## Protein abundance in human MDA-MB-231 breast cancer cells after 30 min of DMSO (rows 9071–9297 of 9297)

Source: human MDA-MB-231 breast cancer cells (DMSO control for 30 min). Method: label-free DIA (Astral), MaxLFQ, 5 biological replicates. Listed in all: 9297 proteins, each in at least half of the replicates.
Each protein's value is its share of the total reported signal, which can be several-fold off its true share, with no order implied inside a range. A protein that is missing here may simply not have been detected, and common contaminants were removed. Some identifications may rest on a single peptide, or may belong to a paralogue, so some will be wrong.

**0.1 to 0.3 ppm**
AKAP5 A-kinase anchor protein 5 [P24588]
AMIGO1 Amphoterin-induced protein 1 [Q86WK6]
ANO8 Anoctamin-8 [Q9HCE9]
APH1B Gamma-secretase subunit APH-1B [Q8WW43]
APOL1 Apolipoprotein L1 [O14791]
ARAP2 Arf-GAP with Rho-GAP domain, ANK repeat and PH domain-containing protein 2 [Q8WZ64]
ATP7B Copper-transporting ATPase 2 [P35670]
ATXN7L1 Ataxin-7-like protein 1 [Q9ULK2]
BATF3 Basic leucine zipper transcriptional factor ATF-like 3 [Q9NR55]
BBS10 BBSome complex assembly protein BBS10 [Q8TAM1]
BTBD6 BTB/POZ domain-containing protein 6 [Q96KE9]
C11orf24 Uncharacterized protein C11orf24 [Q96F05]
C1QTNF3 Complement C1q tumor necrosis factor-related protein 3 [Q9BXJ4]
CBY1 Protein chibby homolog 1 [Q9Y3M2]
CC2D2A Coiled-coil and C2 domain-containing protein 2A [Q9P2K1]
CCNQ Cyclin-Q [Q8N1B3]
CEP57L1 Centrosomal protein CEP57L1 [Q8IYX8]
CFD Complement factor D [P00746]
CNKSR3 Connector enhancer of kinase suppressor of ras 3 [Q6P9H4]
CNTN1 Contactin-1 [Q12860]
CX3CL1 Fractalkine [P78423]
DIXDC1 Dixin [Q155Q3]
DUSP7 Dual specificity protein phosphatase 7 [Q16829]
DYRK1B Dual specificity tyrosine-phosphorylation-regulated kinase 1B [Q9Y463]
EFHC1 EF-hand domain-containing protein 1 [Q5JVL4]
ELF4 ETS-related transcription factor Elf-4 [Q99607]
ETS2 Protein C-ets-2 [P15036]
FBLN7 Fibulin-7 [Q53RD9]
FBXL19 F-box/LRR-repeat protein 19 [Q6PCT2]
FBXO8 F-box only protein 8 [Q9NRD0]
FOXN3 Forkhead box protein N3 [O00409]
GADD45B Growth arrest and DNA damage-inducible protein GADD45 beta [O75293]
GATA3 Trans-acting T-cell-specific transcription factor GATA-3 [P23771]
GK2 Glycerol kinase 2 [Q14410]
IGFBPL1 Insulin-like growth factor-binding protein-like 1 [Q8WX77]
INVS Inversin [Q9Y283]
JAK3 Tyrosine-protein kinase JAK3 [P52333]
KATNIP Katanin-interacting protein [O60303]
KDELR2 ER lumen protein-retaining receptor 2 [P33947]
KLHL25 Kelch-like protein 25 [Q9H0H3]
KMT5B Histone-lysine N-methyltransferase KMT5B [Q4FZB7]
KRBA1 Protein KRBA1 [A5PL33]
LETM2 LETM1 domain-containing protein LETM2, mitochondrial [Q2VYF4]
LRP4 Low-density lipoprotein receptor-related protein 4 [O75096]
MBLAC1 Metallo-beta-lactamase domain-containing protein 1 [A4D2B0]
MDGA1 MAM domain-containing glycosylphosphatidylinositol anchor protein 1 [Q8NFP4]
MIIP Migration and invasion-inhibitory protein [Q5JXC2]
MYH16 Putative uncharacterized protein MYH16 [Q9H6N6]
NAGS N-acetylglutamate synthase, mitochondrial [Q8N159]
NEU3 Sialidase-3 [Q9UQ49]
NFE2L2 Nuclear factor erythroid 2-related factor 2 [Q16236]
NFE2L3 Nuclear factor erythroid 2-related factor 3 [Q9Y4A8]
NKX3-1 Homeobox protein Nkx-3.1 [Q99801]
NOXA1 NADPH oxidase activator 1 [Q86UR1]
NR2F1 COUP transcription factor 1 [P10589]
ORAI3 Protein orai-3 [Q9BRQ5]
OXTR Oxytocin receptor [P30559]
PANK1 Pantothenate kinase 1 [Q8TE04]
PCDHGB2 Protocadherin gamma-B2 [Q9Y5G2]
PDE4A 3',5'-cyclic-AMP phosphodiesterase 4A [P27815]
PER2 Period circadian protein homolog 2 [O15055]
PER3 Period circadian protein homolog 3 [P56645]
PHOSPHO2 Pyridoxal phosphate phosphatase PHOSPHO2 [Q8TCD6]
PLK2 Serine/threonine-protein kinase PLK2 [Q9NYY3]
PLSCR1 Phospholipid scramblase 1 [O15162]
PRICKLE1 Prickle-like protein 1 [Q96MT3]
RECK Reversion-inducing cysteine-rich protein with Kazal motifs [O95980]
RGL1 Ral guanine nucleotide dissociation stimulator-like 1 [Q9NZL6]
S100P Protein S100-P [P25815]
SDK1 Protein sidekick-1 [Q7Z5N4]
SEMA3B Semaphorin-3B [Q13214]
SESN1 Sestrin-1 [Q9Y6P5]
SIK1 Serine/threonine-protein kinase SIK1 [P57059]
SLAIN1 SLAIN motif-containing protein 1 [Q8ND83]
SLC25A42 Mitochondrial coenzyme A transporter SLC25A42 [Q86VD7]
SLC35F3 Solute carrier family 35 member F3 [Q8IY50]
SLF1 SMC5-SMC6 complex localization factor protein 1 [Q9BQI6]
SLFN12 Ribonuclease SLFN12 [Q8IYM2]
SMOX Spermine oxidase [Q9NWM0]
SNAPC4 snRNA-activating protein complex subunit 4 [Q5SXM2]
SPSB2 SPRY domain-containing SOCS box protein 2 [Q99619]
TBC1D8 TBC1 domain family member 8 [O95759]
TMEM143 Transmembrane protein 143 [Q96AN5]
TMEM200B Transmembrane protein 200B [Q69YZ2]
TRIB3 Tribbles homolog 3 [Q96RU7]
TSC22D3 TSC22 domain family protein 3 [Q99576]
VAT1L Synaptic vesicle membrane protein VAT-1 homolog-like [Q9HCJ6]
VDR Vitamin D3 receptor [P11473]
WHAMM WASP homolog-associated protein with actin, membranes and microtubules [Q8TF30]
ZBTB18 Zinc finger and BTB domain-containing protein 18 [Q99592]
ZC3H6 Zinc finger CCCH domain-containing protein 6 [P61129]
ZDHHC12 Palmitoyltransferase ZDHHC12 [Q96GR4]
ZNF202 Zinc finger protein 202 [O95125]
ZNF212 Zinc finger protein 212 [Q9UDV6]
ZNF275 Zinc finger protein 275 [Q9NSD4]
ZNF276 Zinc finger protein 276 [Q8N554]
ZNF32 Zinc finger protein 32 [P17041]
ZNF335 Zinc finger protein 335 [Q9H4Z2]
ZNF358 Zinc finger protein 358 [Q9NW07]
ZNF391 Zinc finger protein 391 [Q9UJN7]
ZNF408 Zinc finger protein 408 [Q9H9D4]
ZNF611 Zinc finger protein 611 [Q8N823]
ZNF791 Zinc finger protein 791 [Q3KP31]
ZNF845 Zinc finger protein 845 [Q96IR2]

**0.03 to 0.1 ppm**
ABCG2 Broad substrate specificity ATP-binding cassette transporter ABCG2 [Q9UNQ0]
ADCY6 Adenylate cyclase type 6 [O43306]
ANKS3 Ankyrin repeat and SAM domain-containing protein 3 [Q6ZW76]
ARL16 ADP-ribosylation factor-like protein 16 [Q0P5N6]
ASB13 Ankyrin repeat and SOCS box protein 13 [Q8WXK3]
C2orf42 Uncharacterized protein C2orf42 [Q9NWW7]
C9orf85 Uncharacterized protein C9orf85 [Q96MD7]
CACNB3 Voltage-dependent L-type calcium channel subunit beta-3 [P54284]
CBARP Voltage-dependent calcium channel beta subunit-associated regulatory protein [Q8N350]
CCDC107 Coiled-coil domain-containing protein 107 [Q8WV48]
CDKN1C Cyclin-dependent kinase inhibitor 1C [P49918]
CLEC11A C-type lectin domain family 11 member A [Q9Y240]
DAPK1 Death-associated protein kinase 1 [P53355]
DMWD Dystrophia myotonica WD repeat-containing protein [Q09019]
DNMT3B DNA (cytosine-5)-methyltransferase 3B [Q9UBC3]
DTNA Dystrobrevin alpha [Q9Y4J8]
EPSTI1 Epithelial-stromal interaction protein 1 [Q96J88]
ETNK2 Ethanolamine kinase 2 [Q9NVF9]
F2RL3 Proteinase-activated receptor 4 [Q96RI0]
FAM171B Protein FAM171B [Q6P995]
FAM53B Protein FAM53B [Q14153]
FANCE Fanconi anemia group E protein [Q9HB96]
GCNT1 Beta-1,3-galactosyl-O-glycosyl-glycoprotein beta-1,6-N-acetylglucosaminyltransferase [Q02742]
GPR137 Integral membrane protein GPR137 [Q96N19]
GPR157 G-protein coupled receptor 157 [Q5UAW9]
HBP1 HMG box-containing protein 1 [O60381]
IER5 Immediate early response gene 5 protein [Q5VY09]
IFI44 Interferon-induced protein 44 [Q8TCB0]
ILDR2 Immunoglobulin-like domain-containing receptor 2 [Q71H61]
INSIG2 Insulin-induced gene 2 protein [Q9Y5U4]
ITGA10 Integrin alpha-10 [O75578]
ITGB2 Integrin beta-2 [P05107]
KITLG Kit ligand [P21583]
KLF3 Krueppel-like factor 3 [P57682]
LIPT2 Octanoyl-[acyl-carrier-protein]:protein N-octanoyltransferase LIPT2, mitochondrial [A6NK58]
LRIG3 Leucine-rich repeats and immunoglobulin-like domains protein 3 [Q6UXM1]
MCM9 DNA helicase MCM9 [Q9NXL9]
MFSD5 Molybdate-anion transporter [Q6N075]
MT1L Metallothionein-1L [Q93083]
MTF1 Metal regulatory transcription factor 1 [Q14872]
MX2 Interferon-induced GTP-binding protein Mx2 [P20592]
NAT9 Alpha/beta-tubulin-N-acetyltransferase 9 [Q9BTE0]
NBL1 Neuroblastoma suppressor of tumorigenicity 1 [P41271]
NLGN2 Neuroligin-2 [Q8NFZ4]
NRIP1 Nuclear receptor-interacting protein 1 [P48552]
OSBPL7 Oxysterol-binding protein-related protein 7 [Q9BZF2]
PALB2 Partner and localizer of BRCA2 [Q86YC2]
PCNX1 Pecanex-like protein 1 [Q96RV3]
PCNX4 Pecanex-like protein 4 [Q63HM2]
PGBD1 PiggyBac transposable element-derived protein 1 [Q96JS3]
PHLDA3 Pleckstrin homology-like domain family A member 3 [Q9Y5J5]
PHTF2 Protein PHTF2 [Q8N3S3]
PINK1 Serine/threonine-protein kinase PINK1, mitochondrial [Q9BXM7]
PTGDS Prostaglandin-H2 D-isomerase [P41222]
RADX RPA-related protein RADX [Q6NSI4]
RBPMS2 RNA-binding protein with multiple splicing 2 [Q6ZRY4]
RGMB Repulsive guidance molecule B [Q6NW40]
RHPN1 Rhophilin-1 [Q8TCX5]
RNF145 RING finger protein 145 [Q96MT1]
RTN4RL2 Reticulon-4 receptor-like 2 [Q86UN3]
SELENOM Selenoprotein M [Q8WWX9]
SFI1 Protein SFI1 homolog [A8K8P3]
SGSM2 Small G protein signaling modulator 2 [O43147]
SH3RF3 E3 ubiquitin-protein ligase SH3RF3 [Q8TEJ3]
SLC25A39 Mitochondrial glutathione transporter SLC25A39 [Q9BZJ4]
SOX21 Transcription factor SOX-21 [Q9Y651]
SPHK1 Sphingosine kinase 1 [Q9NYA1]
STRADB STE20-related kinase adapter protein beta [Q9C0K7]
SYNGR1 Synaptogyrin-1 [O43759]
TENT5C Terminal nucleotidyltransferase 5C [Q5VWP2]
TFDP3 Transcription factor Dp family member 3 [Q5H9I0]
TMPRSS2 Transmembrane protease serine 2 [O15393]
TMTC4 Protein O-mannosyl-transferase TMTC4 [Q5T4D3]
TNS1 Tensin-1 [Q9HBL0]
TRIM39 E3 ubiquitin-protein ligase TRIM39 [Q9HCM9]
TRIM68 E3 ubiquitin-protein ligase TRIM68 [Q6AZZ1]
TTLL7 Tubulin polyglutamylase TTLL7 [Q6ZT98]
UHMK1 Serine/threonine-protein kinase Kist [Q8TAS1]
USP31 Ubiquitin carboxyl-terminal hydrolase 31 [Q70CQ4]
USP45 Ubiquitin carboxyl-terminal hydrolase 45 [Q70EL2]
XKR8 XK-related protein 8 [Q9H6D3]
ZBED4 Zinc finger BED domain-containing protein 4 [O75132]
ZBTB41 Zinc finger and BTB domain-containing protein 41 [Q5SVQ8]
ZFP1 Zinc finger protein 1 homolog [Q6P2D0]
ZNF16 Zinc finger protein 16 [P17020]
ZNF3 Zinc finger protein 3 [P17036]
ZNF397 Zinc finger protein 397 [Q8NF99]
ZNF562 Zinc finger protein 562 [Q6V9R5]
ZNF692 Zinc finger protein 692 [Q9BU19]
ZNF780A Zinc finger protein 780A [O75290]

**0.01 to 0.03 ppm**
ANKRD9 Ankyrin repeat domain-containing protein 9 [Q96BM1]
B4GALT6 Beta-1,4-galactosyltransferase 6 [Q9UBX8]
C14orf93 Uncharacterized protein C14orf93 [Q9H972]
CDH6 Cadherin-6 [P55285]
DCLRE1B 5' exonuclease Apollo [Q9H816]
DZIP3 E3 ubiquitin-protein ligase DZIP3 [Q86Y13]
FAM13A Protein FAM13A [O94988]
FAM222B Protein FAM222B [Q8WU58]
HELQ Helicase POLQ-like [Q8TDG4]
HSP90AA2P Heat shock protein HSP 90-alpha A2 [Q14568]
IL17RD Interleukin-17 receptor D [Q8NFM7]
LRFN4 Leucine-rich repeat and fibronectin type-III domain-containing protein 4 [Q6PJG9]
LTBP2 Latent-transforming growth factor beta-binding protein 2 [Q14767]
MAGEF1 Melanoma-associated antigen F1 [Q9HAY2]
MOB3C MOB kinase activator 3C [Q70IA8]
NALCN Sodium leak channel NALCN [Q8IZF0]
NR1D2 Nuclear receptor subfamily 1 group D member 2 [Q14995]
SLCO3A1 Solute carrier organic anion transporter family member 3A1 [Q9UIG8]
TCFL5 Transcription factor-like 5 protein [Q9UL49]
TEF Thyrotroph embryonic factor [Q10587]
ZNF69 Zinc finger protein 69 [Q9UC07]

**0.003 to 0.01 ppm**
ATG4D Cysteine protease ATG4D [Q86TL0]
BFAR Bifunctional apoptosis regulator [Q9NZS9]
DELE1 DAP3-binding cell death enhancer 1 [Q14154]
DPF1 Zinc finger protein neuro-d4 [Q92782]
ERMARD Endoplasmic reticulum membrane-associated RNA degradation protein [Q5T6L9]
FANCB Fanconi anemia group B protein [Q8NB91]
HHEX Hematopoietically-expressed homeobox protein HHEX [Q03014]
LY96 Lymphocyte antigen 96 [Q9Y6Y9]
MAP10 Microtubule-associated protein 10 [Q9P2G4]
SEC14L4 SEC14-like protein 4 [Q9UDX3]
USPL1 SUMO-specific isopeptidase USPL1 [Q5W0Q7]

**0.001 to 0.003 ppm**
TMEM171 Transmembrane protein 171 [Q8WVE6]